# Tb927.11.5230 (hypothetical protein, conserved) in Trypanosoma brucei

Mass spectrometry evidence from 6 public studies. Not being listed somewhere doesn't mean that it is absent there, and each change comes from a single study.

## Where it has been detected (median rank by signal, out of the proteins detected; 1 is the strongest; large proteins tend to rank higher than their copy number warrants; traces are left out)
  bloodstream form — no. 820 of 3900 (1 study)
  cultured cells — no. 1200 of 3700 (4 studies, 1000 to 1500)

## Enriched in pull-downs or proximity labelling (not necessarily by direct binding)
  Y14-TurboID pull-down vs parental control, in streptavidin pull-downs from soluble fraction of Trypanosoma brucei procyclic cells: quantified only in Y14 (n=2)